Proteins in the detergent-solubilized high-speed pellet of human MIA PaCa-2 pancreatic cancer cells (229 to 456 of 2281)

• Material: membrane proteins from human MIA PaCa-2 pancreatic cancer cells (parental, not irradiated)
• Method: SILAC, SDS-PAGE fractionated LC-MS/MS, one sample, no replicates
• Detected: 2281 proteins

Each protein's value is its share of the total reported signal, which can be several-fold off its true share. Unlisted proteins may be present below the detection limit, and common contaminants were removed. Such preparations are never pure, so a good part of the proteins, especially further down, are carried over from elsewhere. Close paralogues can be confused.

{"symbol": "AIFM1", "protein": "Apoptosis-inducing factor 1, mitochondrial", "share (%)": 0.088, "known location": "mitochondrion and cytoplasm"}
{"symbol": "PLIN3", "protein": "Perilipin-3", "share (%)": 0.087, "known location": "lipid droplet and endosome membrane"}
{"symbol": "RPL17", "protein": "Large ribosomal subunit protein uL22", "share (%)": 0.087, "known location": "cytoplasm"}
{"symbol": "SF3B1", "protein": "Splicing factor 3B subunit 1", "share (%)": 0.087, "known location": "nucleus"}
{"symbol": "PCBP1", "protein": "Poly(rC)-binding protein 1", "share (%)": 0.086, "known location": "nucleus and cytoplasm"}
{"symbol": "RPL5", "protein": "Large ribosomal subunit protein uL18", "share (%)": 0.086, "known location": "cytoplasm and nucleus"}
{"symbol": "DEK", "protein": "Protein DEK", "share (%)": 0.085, "known location": "nucleus"}
{"symbol": "CAD", "protein": "Multifunctional protein CAD", "share (%)": 0.083, "known location": "cytoplasm and nucleus"}
{"symbol": "RALY", "protein": "RNA-binding protein Raly", "share (%)": 0.083, "known location": "nucleus"}
{"symbol": "RPS5", "protein": "Small ribosomal subunit protein uS7", "share (%)": 0.083, "known location": "cytoplasm and nucleus"}
{"symbol": "SLC25A1", "protein": "Tricarboxylate transport protein, mitochondrial", "share (%)": 0.082, "known location": "mitochondrion"}
{"symbol": "RPS11", "protein": "Small ribosomal subunit protein uS17", "share (%)": 0.082, "known location": "cytoplasm and nucleus"}
{"symbol": "MYO1C", "protein": "Unconventional myosin-Ic", "share (%)": 0.081, "known location": "cytoplasm and nucleus"}
{"symbol": "STOML2", "protein": "Stomatin-like protein 2, mitochondrial", "share (%)": 0.08, "known location": "cell membrane and mitochondrion"}
{"symbol": "RPS14", "protein": "Small ribosomal subunit protein uS11", "share (%)": 0.08, "known location": "cytoplasm and nucleus"}
{"symbol": "RPL27A", "protein": "Large ribosomal subunit protein uL15", "share (%)": 0.08, "known location": "cytoplasm"}
{"symbol": "PSMC4", "protein": "26S proteasome regulatory subunit 6B", "share (%)": 0.08, "known location": "cytoplasm and nucleus"}
{"symbol": "UQCRC2", "protein": "Cytochrome b-c1 complex subunit 2, mitochondrial", "share (%)": 0.079, "known location": "mitochondrion"}
{"symbol": "PSMB5", "protein": "Proteasome subunit beta type-5", "share (%)": 0.079, "known location": "cytoplasm and nucleus"}
{"symbol": "HMGB2", "protein": "High mobility group protein B2", "share (%)": 0.078, "known location": "nucleus and chromosome"}
{"symbol": "PCNA", "protein": "Proliferating cell nuclear antigen", "share (%)": 0.078, "known location": "nucleus"}
{"symbol": "RTCB", "protein": "RNA-splicing ligase RtcB homolog", "share (%)": 0.077, "known location": "nucleus and cytoplasm"}
{"symbol": "APMAP", "protein": "Adipocyte plasma membrane-associated protein", "share (%)": 0.076, "known location": "membrane"}
{"symbol": "VPS35", "protein": "Vacuolar protein sorting-associated protein 35", "share (%)": 0.076, "known location": "cytoplasm and membrane"}
{"symbol": "EIF3E", "protein": "Eukaryotic translation initiation factor 3 subunit E", "share (%)": 0.076, "known location": "cytoplasm and nucleus"}
{"symbol": "EFTUD2", "protein": "116 kDa U5 small nuclear ribonucleoprotein component", "share (%)": 0.075, "known location": "nucleus"}
{"symbol": "ACADVL", "protein": "Very long-chain specific acyl-CoA dehydrogenase, mitochondrial", "share (%)": 0.075, "known location": "mitochondrion"}
{"symbol": "CYC1", "protein": "Cytochrome c1, heme protein, mitochondrial", "share (%)": 0.074, "known location": "mitochondrion"}
{"symbol": "RPS24", "protein": "Small ribosomal subunit protein eS24", "share (%)": 0.074, "known location": "cytoplasm and nucleus"}
{"symbol": "SRSF2", "protein": "Serine/arginine-rich splicing factor 2", "share (%)": 0.073, "known location": "nucleus and nucleoplasm"}
{"symbol": "WARS1", "protein": "Tryptophan--tRNA ligase, cytoplasmic", "share (%)": 0.072, "known location": "cytoplasm"}
{"symbol": "RBBP4", "protein": "Histone-binding protein RBBP4", "share (%)": 0.072, "known location": "nucleus and chromosome"}
{"symbol": "UBA1", "protein": "Ubiquitin-like modifier-activating enzyme 1", "share (%)": 0.072, "known location": "cytoplasm and mitochondrion"}
{"symbol": "VDAC3", "protein": "Non-selective voltage-gated ion channel VDAC3", "share (%)": 0.072, "known location": "mitochondrion and membrane"}
{"symbol": "FAM98B", "protein": "Protein FAM98B", "share (%)": 0.071, "known location": "nucleus and cytoplasm"}
{"symbol": "KRT19", "protein": "Keratin, type I cytoskeletal 19", "share (%)": 0.071, "known location": ""}
{"symbol": "SERPINH1", "protein": "Serpin H1", "share (%)": 0.071, "known location": "endoplasmic reticulum"}
{"symbol": "IQGAP1", "protein": "Ras GTPase-activating-like protein IQGAP1", "share (%)": 0.071, "known location": "cell membrane and nucleus"}
{"symbol": "CALM3/CALM2/CALM1", "protein": "Calmodulin-3", "share (%)": 0.07, "known location": "cytoplasm and cytoskeleton"}
{"symbol": "RSL1D1", "protein": "Ribosomal L1 domain-containing protein 1", "share (%)": 0.07, "known location": "nucleus and nucleolus"}
{"symbol": "PSMD12", "protein": "26S proteasome non-ATPase regulatory subunit 12", "share (%)": 0.07, "known location": ""}
{"symbol": "SET/SETSIP", "protein": "Protein SET", "share (%)": 0.07, "known location": "cytoplasm and cytosol"}
{"symbol": "MYH10", "protein": "Myosin-10", "share (%)": 0.07, "known location": "cell projection and lamellipodium"}
{"symbol": "PSMA1", "protein": "Proteasome subunit alpha type-1", "share (%)": 0.069, "known location": "cytoplasm and nucleus"}
{"symbol": "ITGB1", "protein": "Integrin beta-1", "share (%)": 0.068, "known location": "cell membrane and cell projection"}
{"symbol": "CKAP4", "protein": "Cytoskeleton-associated protein 4", "share (%)": 0.068, "known location": "endoplasmic reticulum and cell membrane"}
{"symbol": "SRSF9", "protein": "Serine/arginine-rich splicing factor 9", "share (%)": 0.068, "known location": "nucleus"}
{"symbol": "P4HB", "protein": "Protein disulfide-isomerase", "share (%)": 0.068, "known location": "endoplasmic reticulum and melanosome"}
{"symbol": "TOP2A", "protein": "DNA topoisomerase 2-alpha", "share (%)": 0.067, "known location": "cytoplasm and nucleus"}
{"symbol": "PRPF8", "protein": "Pre-mRNA-processing-splicing factor 8", "share (%)": 0.067, "known location": "nucleus"}
{"symbol": "EIF3I", "protein": "Eukaryotic translation initiation factor 3 subunit I", "share (%)": 0.067, "known location": "cytoplasm"}
{"symbol": "U2AF1", "protein": "Splicing factor U2AF 35 kDa subunit", "share (%)": 0.066, "known location": "nucleus"}
{"symbol": "HNRNPR", "protein": "Heterogeneous nuclear ribonucleoprotein R", "share (%)": 0.066, "known location": "nucleus and microsome"}
{"symbol": "HP1BP3", "protein": "Heterochromatin protein 1-binding protein 3", "share (%)": 0.065, "known location": "nucleus and chromosome"}
{"symbol": "RPL12", "protein": "Large ribosomal subunit protein uL11", "share (%)": 0.064, "known location": "cytoplasm"}
{"symbol": "SRSF5", "protein": "Serine/arginine-rich splicing factor 5", "share (%)": 0.064, "known location": "nucleus"}
{"symbol": "RPL13A", "protein": "Large ribosomal subunit protein uL13", "share (%)": 0.064, "known location": "cytoplasm"}
{"symbol": "NAP1L1", "protein": "Nucleosome assembly protein 1-like 1", "share (%)": 0.064, "known location": "nucleus and melanosome"}
{"symbol": "SMC3", "protein": "Structural maintenance of chromosomes protein 3", "share (%)": 0.063, "known location": "nucleus and chromosome"}
{"symbol": "EIF3F", "protein": "Eukaryotic translation initiation factor 3 subunit F", "share (%)": 0.063, "known location": "cytoplasm"}
{"symbol": "ACAT1", "protein": "Acetyl-CoA acetyltransferase, mitochondrial", "share (%)": 0.063, "known location": "mitochondrion"}
{"symbol": "PSMA7", "protein": "Proteasome subunit alpha type-7", "share (%)": 0.063, "known location": "cytoplasm and nucleus"}
{"symbol": "FLNA", "protein": "Filamin-A", "share (%)": 0.063, "known location": "cytoplasm and cell cortex"}
{"symbol": "DLST", "protein": "Dihydrolipoyllysine-residue succinyltransferase component of 2-oxoglutarate dehydrogenase complex, mitochondrial", "share (%)": 0.063, "known location": "mitochondrion and nucleus"}
{"symbol": "SRP14", "protein": "Signal recognition particle 14 kDa protein", "share (%)": 0.062, "known location": "cytoplasm"}
{"symbol": "SUB1", "protein": "Activated RNA polymerase II transcriptional coactivator p15", "share (%)": 0.062, "known location": "nucleus"}
{"symbol": "PSMD1", "protein": "26S proteasome non-ATPase regulatory subunit 1", "share (%)": 0.061, "known location": ""}
{"symbol": "RPL28", "protein": "Large ribosomal subunit protein eL28", "share (%)": 0.061, "known location": "cytoplasm"}
{"symbol": "EIF2S3/EIF2S3B", "protein": "Eukaryotic translation initiation factor 2 subunit 3", "share (%)": 0.061, "known location": "cytoplasm and cytosol"}
{"symbol": "GPI", "protein": "Glucose-6-phosphate isomerase", "share (%)": 0.061, "known location": "cytoplasm and secreted"}
{"symbol": "H2BC13/H2BC14/H2BC15/…", "protein": "Histone H2B type 1-L", "share (%)": 0.061, "known location": "nucleus and chromosome"}
{"symbol": "PSMA2", "protein": "Proteasome subunit alpha type-2", "share (%)": 0.061, "known location": "cytoplasm and nucleus"}
{"symbol": "SSRP1", "protein": "FACT complex subunit SSRP1", "share (%)": 0.061, "known location": "nucleus and nucleolus"}
{"symbol": "HSPA4", "protein": "Heat shock 70 kDa protein 4", "share (%)": 0.061, "known location": "cytoplasm"}
{"symbol": "SHMT2", "protein": "Serine hydroxymethyltransferase, mitochondrial", "share (%)": 0.061, "known location": "mitochondrion and cytoplasm"}
{"symbol": "LETM1", "protein": "Mitochondrial proton/calcium exchanger protein", "share (%)": 0.061, "known location": "mitochondrion"}
{"symbol": "PSMC6", "protein": "26S proteasome regulatory subunit 10B", "share (%)": 0.06, "known location": "cytoplasm and nucleus"}
{"symbol": "NOP2", "protein": "28S rRNA (cytosine(4447)-C(5))-methyltransferase", "share (%)": 0.06, "known location": "nucleus and nucleolus"}
{"symbol": "HSD17B12", "protein": "Very-long-chain 3-oxoacyl-CoA reductase", "share (%)": 0.06, "known location": "endoplasmic reticulum"}
{"symbol": "RAB5C", "protein": "Ras-related protein Rab-5C", "share (%)": 0.06, "known location": "cell membrane and early endosome membrane"}
{"symbol": "VCL", "protein": "Vinculin", "share (%)": 0.059, "known location": "cell membrane and cell junction"}
{"symbol": "SRSF7", "protein": "Serine/arginine-rich splicing factor 7", "share (%)": 0.059, "known location": "nucleus and cytoplasm"}
{"symbol": "HNRNPDL", "protein": "Heterogeneous nuclear ribonucleoprotein D-like", "share (%)": 0.059, "known location": "nucleus and cytoplasm"}
{"symbol": "SLIRP", "protein": "SRA stem-loop-interacting RNA-binding protein, mitochondrial", "share (%)": 0.059, "known location": "mitochondrion and nucleus"}
{"symbol": "SRSF3", "protein": "Serine/arginine-rich splicing factor 3", "share (%)": 0.059, "known location": "nucleus and cytoplasm"}
{"symbol": "MTCH2", "protein": "Mitochondrial carrier homolog 2", "share (%)": 0.058, "known location": "mitochondrion"}
{"symbol": "CAP1", "protein": "Adenylyl cyclase-associated protein 1", "share (%)": 0.058, "known location": "cell membrane"}
{"symbol": "SNRPD2", "protein": "Small nuclear ribonucleoprotein Sm D2", "share (%)": 0.057, "known location": "cytoplasm and cytosol"}
{"symbol": "RPS7", "protein": "Small ribosomal subunit protein eS7", "share (%)": 0.057, "known location": "cytoplasm and cytoskeleton"}
{"symbol": "CACYBP", "protein": "Calcyclin-binding protein", "share (%)": 0.057, "known location": "nucleus and cytoplasm"}
{"symbol": "SF3B3", "protein": "Splicing factor 3B subunit 3", "share (%)": 0.057, "known location": "nucleus"}
{"symbol": "SNRPB/SNRPN", "protein": "Small nuclear ribonucleoprotein-associated proteins B and B'", "share (%)": 0.057, "known location": "cytoplasm and cytosol"}
{"symbol": "RPS21", "protein": "Small ribosomal subunit protein eS21", "share (%)": 0.056, "known location": "cytoplasm and cytosol"}
{"symbol": "RPS20", "protein": "Small ribosomal subunit protein uS10", "share (%)": 0.056, "known location": "cytoplasm"}
{"symbol": "SPTAN1", "protein": "Spectrin alpha chain, non-erythrocytic 1", "share (%)": 0.056, "known location": "cytoplasm and cytoskeleton"}
{"symbol": "RPL26", "protein": "Large ribosomal subunit protein uL24", "share (%)": 0.056, "known location": "cytoplasm"}
{"symbol": "ACTN1", "protein": "Alpha-actinin-1", "share (%)": 0.056, "known location": "cytoplasm and cytoskeleton"}
{"symbol": "COX5A", "protein": "Cytochrome c oxidase subunit 5A, mitochondrial", "share (%)": 0.056, "known location": "mitochondrion"}
{"symbol": "CHCHD3", "protein": "MICOS complex subunit MIC19", "share (%)": 0.056, "known location": "mitochondrion and cytoplasm"}
{"symbol": "AP2A1", "protein": "AP-2 complex subunit alpha-1", "share (%)": 0.056, "known location": "cell membrane and membrane"}
{"symbol": "RPS10/RPS10P5", "protein": "Small ribosomal subunit protein eS10", "share (%)": 0.055, "known location": "cytoplasm and nucleus"}
{"symbol": "GOT2", "protein": "Aspartate aminotransferase, mitochondrial", "share (%)": 0.055, "known location": "mitochondrion and cell membrane"}
{"symbol": "PCBP2", "protein": "Poly(rC)-binding protein 2", "share (%)": 0.055, "known location": "nucleus and cytoplasm"}
{"symbol": "EIF4A3", "protein": "Eukaryotic initiation factor 4A-III", "share (%)": 0.055, "known location": "nucleus and cytoplasm"}
{"symbol": "CNP", "protein": "2',3'-cyclic-nucleotide 3'-phosphodiesterase", "share (%)": 0.055, "known location": "membrane and melanosome"}
{"symbol": "YWHAB", "protein": "14-3-3 protein beta/alpha", "share (%)": 0.054, "known location": "cytoplasm and melanosome"}
{"symbol": "DARS1", "protein": "Aspartate--tRNA ligase, cytoplasmic", "share (%)": 0.054, "known location": "cytoplasm and cytosol"}
{"symbol": "EIF3L", "protein": "Eukaryotic translation initiation factor 3 subunit L", "share (%)": 0.054, "known location": "cytoplasm"}
{"symbol": "GNB1", "protein": "Guanine nucleotide-binding protein G(I)/G(S)/G(T) subunit beta-1", "share (%)": 0.054, "known location": ""}
{"symbol": "RAN", "protein": "GTP-binding nuclear protein Ran", "share (%)": 0.054, "known location": "nucleus and cytoplasm"}
{"symbol": "TFAM", "protein": "Transcription factor A, mitochondrial", "share (%)": 0.054, "known location": "mitochondrion"}
{"symbol": "RAB1A", "protein": "Ras-related protein Rab-1A", "share (%)": 0.054, "known location": "Golgi and endoplasmic reticulum"}
{"symbol": "VARS1", "protein": "Valine--tRNA ligase", "share (%)": 0.054, "known location": ""}
{"symbol": "SERBP1", "protein": "SERPINE1 mRNA-binding protein 1", "share (%)": 0.053, "known location": "cytoplasm and nucleus"}
{"symbol": "RPL22", "protein": "Large ribosomal subunit protein eL22", "share (%)": 0.053, "known location": "cytoplasm"}
{"symbol": "SRPRB", "protein": "Signal recognition particle receptor subunit beta", "share (%)": 0.053, "known location": "endoplasmic reticulum"}
{"symbol": "DDOST", "protein": "Dolichyl-diphosphooligosaccharide--protein glycosyltransferase 48 kDa subunit", "share (%)": 0.053, "known location": "endoplasmic reticulum"}
{"symbol": "CAND1", "protein": "Cullin-associated NEDD8-dissociated protein 1", "share (%)": 0.053, "known location": "cytoplasm and nucleus"}
{"symbol": "PSMC1", "protein": "26S proteasome regulatory subunit 4", "share (%)": 0.053, "known location": "cytoplasm and nucleus"}
{"symbol": "SNRPA1", "protein": "U2 small nuclear ribonucleoprotein A'", "share (%)": 0.053, "known location": "nucleus"}
{"symbol": "PSMA4", "protein": "Proteasome subunit alpha type-4", "share (%)": 0.053, "known location": "cytoplasm and nucleus"}
{"symbol": "RPS26/RPS26P11", "protein": "Small ribosomal subunit protein eS26", "share (%)": 0.053, "known location": "cytoplasm and cytosol"}
{"symbol": "SNRNP200", "protein": "U5 small nuclear ribonucleoprotein 200 kDa helicase", "share (%)": 0.052, "known location": "nucleus"}
{"symbol": "HSPH1", "protein": "Heat shock protein 105 kDa", "share (%)": 0.052, "known location": "cytoplasm"}
{"symbol": "OPA1", "protein": "Dynamin-like GTPase OPA1, mitochondrial", "share (%)": 0.052, "known location": "mitochondrion"}
{"symbol": "EIF2S1", "protein": "Eukaryotic translation initiation factor 2 subunit 1", "share (%)": 0.052, "known location": "cytoplasm and stress granule"}
{"symbol": "POR", "protein": "NADPH--cytochrome P450 reductase", "share (%)": 0.052, "known location": "endoplasmic reticulum"}
{"symbol": "OGDH", "protein": "2-oxoglutarate dehydrogenase complex component E1", "share (%)": 0.052, "known location": "mitochondrion and nucleus"}
{"symbol": "MARS1", "protein": "Methionine--tRNA ligase, cytoplasmic", "share (%)": 0.052, "known location": "cytoplasm and cytosol"}
{"symbol": "LONP1", "protein": "Lon protease homolog, mitochondrial", "share (%)": 0.051, "known location": "mitochondrion"}
{"symbol": "RPL23", "protein": "Large ribosomal subunit protein uL14", "share (%)": 0.051, "known location": "cytoplasm"}
{"symbol": "MYL6", "protein": "Myosin light polypeptide 6", "share (%)": 0.051, "known location": ""}
{"symbol": "CAPNS1", "protein": "Calpain small subunit 1", "share (%)": 0.051, "known location": "cytoplasm and cell membrane"}
{"symbol": "GTPBP4", "protein": "GTP-binding protein 4", "share (%)": 0.05, "known location": "nucleus and nucleolus"}
{"symbol": "BSG", "protein": "Basigin", "share (%)": 0.05, "known location": "melanosome and cell membrane"}
{"symbol": "MSN", "protein": "Moesin", "share (%)": 0.05, "known location": "cell membrane and cytoplasm"}
{"symbol": "EIF4G1", "protein": "Eukaryotic translation initiation factor 4 gamma 1", "share (%)": 0.05, "known location": "cytoplasm and nucleus"}
{"symbol": "PSMB2", "protein": "Proteasome subunit beta type-2", "share (%)": 0.049, "known location": "cytoplasm and nucleus"}
{"symbol": "S100A6", "protein": "Protein S100-A6", "share (%)": 0.049, "known location": "nucleus and cytoplasm"}
{"symbol": "SMARCA5", "protein": "SWI/SNF-related matrix-associated actin-dependent regulator of chromatin subfamily A member 5", "share (%)": 0.048, "known location": "nucleus and chromosome"}
{"symbol": "QARS1", "protein": "Glutamine--tRNA ligase", "share (%)": 0.047, "known location": "cytoplasm and cytosol"}
{"symbol": "PPP1CA", "protein": "Serine/threonine-protein phosphatase PP1-alpha catalytic subunit", "share (%)": 0.047, "known location": "cytoplasm and nucleus"}
{"symbol": "RPL21", "protein": "Large ribosomal subunit protein eL21", "share (%)": 0.047, "known location": "cytoplasm and cytosol"}
{"symbol": "GCN1", "protein": "Stalled ribosome sensor GCN1", "share (%)": 0.047, "known location": "cytoplasm"}
{"symbol": "PSME1", "protein": "Proteasome activator complex subunit 1", "share (%)": 0.047, "known location": ""}
{"symbol": "IPO7", "protein": "Importin-7", "share (%)": 0.047, "known location": "cytoplasm and nucleus"}
{"symbol": "ACAD9", "protein": "Complex I assembly factor ACAD9, mitochondrial", "share (%)": 0.047, "known location": "mitochondrion"}
{"symbol": "FARSA", "protein": "Phenylalanine--tRNA ligase alpha subunit", "share (%)": 0.047, "known location": "cytoplasm"}
{"symbol": "RPL34", "protein": "Large ribosomal subunit protein eL34", "share (%)": 0.047, "known location": "cytoplasm and cytosol"}
{"symbol": "FUS", "protein": "RNA-binding protein FUS", "share (%)": 0.047, "known location": "nucleus"}
{"symbol": "RPL9", "protein": "Large ribosomal subunit protein uL6", "share (%)": 0.046, "known location": "cytoplasm"}
{"symbol": "PSMB3", "protein": "Proteasome subunit beta type-3", "share (%)": 0.046, "known location": "cytoplasm and nucleus"}
{"symbol": "ETF1", "protein": "Eukaryotic peptide chain release factor subunit 1", "share (%)": 0.046, "known location": "cytoplasm"}
{"symbol": "TIMM50", "protein": "Mitochondrial import inner membrane translocase subunit TIM50", "share (%)": 0.046, "known location": "mitochondrion and nucleus"}
{"symbol": "SFXN1", "protein": "Sideroflexin-1", "share (%)": 0.046, "known location": "mitochondrion"}
{"symbol": "ACTR2", "protein": "Actin-related protein 2", "share (%)": 0.046, "known location": "cytoplasm and cytoskeleton"}
{"symbol": "CSNK2A1/CSNK2A3", "protein": "Casein kinase II subunit alpha", "share (%)": 0.046, "known location": "nucleus"}
{"symbol": "ENG", "protein": "Endoglin", "share (%)": 0.045, "known location": "cell membrane"}
{"symbol": "TIMM44", "protein": "Mitochondrial import inner membrane translocase subunit TIM44", "share (%)": 0.045, "known location": "mitochondrion"}
{"symbol": "ECHS1", "protein": "Enoyl-CoA hydratase, mitochondrial", "share (%)": 0.045, "known location": "mitochondrion"}
{"symbol": "RPS29", "protein": "Small ribosomal subunit protein uS14", "share (%)": 0.045, "known location": "cytoplasm and cytosol"}
{"symbol": "PFN1", "protein": "Profilin-1", "share (%)": 0.045, "known location": "cytoplasm and cytoskeleton"}
{"symbol": "GANAB", "protein": "Neutral alpha-glucosidase AB", "share (%)": 0.045, "known location": "endoplasmic reticulum and Golgi"}
{"symbol": "IPO5", "protein": "Importin-5", "share (%)": 0.044, "known location": "cytoplasm and nucleus"}
{"symbol": "CBX3", "protein": "Chromobox protein homolog 3", "share (%)": 0.044, "known location": "nucleus"}
{"symbol": "HARS1", "protein": "Histidine--tRNA ligase, cytoplasmic", "share (%)": 0.044, "known location": "cytoplasm"}
{"symbol": "KPNA2", "protein": "Importin subunit alpha-1", "share (%)": 0.044, "known location": "cytoplasm and nucleus"}
{"symbol": "MYL12A/MYL12B", "protein": "Myosin regulatory light chain 12A", "share (%)": 0.044, "known location": ""}
{"symbol": "LAMP1", "protein": "Lysosome-associated membrane glycoprotein 1", "share (%)": 0.044, "known location": "lysosome and endosome membrane"}
{"symbol": "RPL14", "protein": "Large ribosomal subunit protein eL14", "share (%)": 0.043, "known location": "cytoplasm"}
{"symbol": "TPI1", "protein": "Triosephosphate isomerase", "share (%)": 0.043, "known location": "cytoplasm"}
{"symbol": "ANXA4", "protein": "Annexin A4", "share (%)": 0.043, "known location": "zymogen granule membrane"}
{"symbol": "RAB2A", "protein": "Ras-related protein Rab-2A", "share (%)": 0.043, "known location": "endoplasmic reticulum and melanosome"}
{"symbol": "COPA", "protein": "Coatomer subunit alpha", "share (%)": 0.043, "known location": "cytoplasm and Golgi"}
{"symbol": "RPL36", "protein": "Large ribosomal subunit protein eL36", "share (%)": 0.043, "known location": "cytoplasm and cytosol"}
{"symbol": "RPL35A", "protein": "Large ribosomal subunit protein eL33", "share (%)": 0.043, "known location": "cytoplasm"}
{"symbol": "MTHFD1", "protein": "C-1-tetrahydrofolate synthase, cytoplasmic", "share (%)": 0.043, "known location": "cytoplasm"}
{"symbol": "PRDX4", "protein": "Peroxiredoxin-4", "share (%)": 0.043, "known location": "cytoplasm and endoplasmic reticulum"}
{"symbol": "SNRPA", "protein": "U1 small nuclear ribonucleoprotein A", "share (%)": 0.043, "known location": "nucleus"}
{"symbol": "DDX1", "protein": "ATP-dependent RNA helicase DDX1", "share (%)": 0.043, "known location": "nucleus and cytoplasm"}
{"symbol": "RTRAF", "protein": "RNA transcription, translation and transport factor protein", "share (%)": 0.043, "known location": "nucleus and cytoplasm"}
{"symbol": "PDHB", "protein": "Pyruvate dehydrogenase E1 component subunit beta, mitochondrial", "share (%)": 0.042, "known location": "mitochondrion"}
{"symbol": "COPG1", "protein": "Coatomer subunit gamma-1", "share (%)": 0.042, "known location": "cytoplasm and Golgi"}
{"symbol": "RTN4", "protein": "Reticulon-4", "share (%)": 0.042, "known location": "endoplasmic reticulum and cell membrane"}
{"symbol": "PAICS", "protein": "Bifunctional phosphoribosylaminoimidazole carboxylase/phosphoribosylaminoimidazole succinocarboxamide synthetase", "share (%)": 0.042, "known location": ""}
{"symbol": "SDHB", "protein": "Succinate dehydrogenase [ubiquinone] iron-sulfur subunit, mitochondrial", "share (%)": 0.042, "known location": "mitochondrion"}
{"symbol": "PSMD14", "protein": "26S proteasome non-ATPase regulatory subunit 14", "share (%)": 0.042, "known location": ""}
{"symbol": "CDK1", "protein": "Cyclin-dependent kinase 1", "share (%)": 0.041, "known location": "nucleus and cytoplasm"}
{"symbol": "DDX17", "protein": "Probable ATP-dependent RNA helicase DDX17", "share (%)": 0.041, "known location": "nucleus and nucleolus"}
{"symbol": "CFL1", "protein": "Cofilin-1", "share (%)": 0.041, "known location": "nucleus and cytoplasm"}
{"symbol": "NOP16", "protein": "Nucleolar protein 16", "share (%)": 0.04, "known location": "nucleus and nucleolus"}
{"symbol": "NSF", "protein": "Vesicle-fusing ATPase", "share (%)": 0.04, "known location": "cytoplasm"}
{"symbol": "AP2A2", "protein": "AP-2 complex subunit alpha-2", "share (%)": 0.04, "known location": "cell membrane and membrane"}
{"symbol": "TOMM40", "protein": "Mitochondrial import receptor subunit TOM40 homolog", "share (%)": 0.04, "known location": "mitochondrion"}
{"symbol": "RAB11A/RAB11B", "protein": "Ras-related protein Rab-11A", "share (%)": 0.04, "known location": "cell membrane and endosome membrane"}
{"symbol": "CS", "protein": "Citrate synthase, mitochondrial", "share (%)": 0.04, "known location": "mitochondrion"}
{"symbol": "H2AZ2/H2AZ1", "protein": "Histone H2A.V", "share (%)": 0.04, "known location": "nucleus and chromosome"}
{"symbol": "VAPA", "protein": "Vesicle-associated membrane protein-associated protein A", "share (%)": 0.04, "known location": "endoplasmic reticulum and cell membrane"}
{"symbol": "EPHX1", "protein": "Epoxide hydrolase 1", "share (%)": 0.04, "known location": "microsome membrane and endoplasmic reticulum"}
{"symbol": "TPD52L2", "protein": "Tumor protein D54", "share (%)": 0.04, "known location": ""}
{"symbol": "YWHAQ", "protein": "14-3-3 protein theta", "share (%)": 0.039, "known location": "cytoplasm"}
{"symbol": "EIF3M", "protein": "Eukaryotic translation initiation factor 3 subunit M", "share (%)": 0.039, "known location": "cytoplasm"}
{"symbol": "PSMB7", "protein": "Proteasome subunit beta type-7", "share (%)": 0.039, "known location": "cytoplasm and nucleus"}
{"symbol": "TMED9", "protein": "Transmembrane emp24 domain-containing protein 9", "share (%)": 0.039, "known location": "endoplasmic reticulum and Golgi"}
{"symbol": "YWHAG", "protein": "14-3-3 protein gamma", "share (%)": 0.039, "known location": "cytoplasm and cytosol"}
{"symbol": "EZR", "protein": "Ezrin", "share (%)": 0.039, "known location": "apical cell membrane and cell projection"}
{"symbol": "TOMM70", "protein": "Mitochondrial import receptor subunit TOM70", "share (%)": 0.038, "known location": "mitochondrion"}
{"symbol": "ARPC2", "protein": "Actin-related protein 2/3 complex subunit 2", "share (%)": 0.038, "known location": "cytoplasm and cytoskeleton"}
{"symbol": "ANXA11", "protein": "Annexin A11", "share (%)": 0.038, "known location": "cytoplasm and melanosome"}
{"symbol": "MCCC2", "protein": "Methylcrotonoyl-CoA carboxylase beta chain, mitochondrial", "share (%)": 0.038, "known location": "mitochondrion"}
{"symbol": "DLAT", "protein": "Dihydrolipoyllysine-residue acetyltransferase component of pyruvate dehydrogenase complex, mitochondrial", "share (%)": 0.038, "known location": "mitochondrion"}
{"symbol": "GNAS", "protein": "Guanine nucleotide-binding protein G(s) subunit alpha isoforms short", "share (%)": 0.038, "known location": "cell membrane"}
{"symbol": "PSMB6", "protein": "Proteasome subunit beta type-6", "share (%)": 0.037, "known location": "cytoplasm and nucleus"}
{"symbol": "TRIM28", "protein": "Transcription intermediary factor 1-beta", "share (%)": 0.037, "known location": "nucleus"}
{"symbol": "DLD", "protein": "Dihydrolipoyl dehydrogenase, mitochondrial", "share (%)": 0.037, "known location": "mitochondrion and nucleus"}
{"symbol": "PYCR1", "protein": "Pyrroline-5-carboxylate reductase 1, mitochondrial", "share (%)": 0.037, "known location": "mitochondrion"}
{"symbol": "PSMD3", "protein": "26S proteasome non-ATPase regulatory subunit 3", "share (%)": 0.037, "known location": ""}
{"symbol": "BUB3", "protein": "Mitotic checkpoint protein BUB3", "share (%)": 0.037, "known location": "nucleus and chromosome"}
{"symbol": "SLC25A13", "protein": "Electrogenic aspartate/glutamate antiporter SLC25A13, mitochondrial", "share (%)": 0.037, "known location": "mitochondrion"}
{"symbol": "ALDH7A1", "protein": "Alpha-aminoadipic semialdehyde dehydrogenase", "share (%)": 0.037, "known location": "cytoplasm and cytosol"}
{"symbol": "PDCD5", "protein": "Programmed cell death protein 5", "share (%)": 0.036, "known location": ""}
{"symbol": "SF3A3", "protein": "Splicing factor 3A subunit 3", "share (%)": 0.036, "known location": "nucleus"}
{"symbol": "NCSTN", "protein": "Nicastrin", "share (%)": 0.036, "known location": "membrane and cytoplasmic vesicle membrane"}
{"symbol": "BRIX1", "protein": "Ribosome biogenesis protein BRX1 homolog", "share (%)": 0.036, "known location": "nucleus and nucleolus"}
{"symbol": "CAPZA1", "protein": "F-actin-capping protein subunit alpha-1", "share (%)": 0.036, "known location": "cytoplasm and cytoskeleton"}
{"symbol": "OLA1", "protein": "Obg-like ATPase 1", "share (%)": 0.036, "known location": "cytoplasm and nucleus"}
{"symbol": "EIF5B", "protein": "Eukaryotic translation initiation factor 5B", "share (%)": 0.036, "known location": "cytoplasm"}
{"symbol": "EIF3B", "protein": "Eukaryotic translation initiation factor 3 subunit B", "share (%)": 0.035, "known location": "cytoplasm and stress granule"}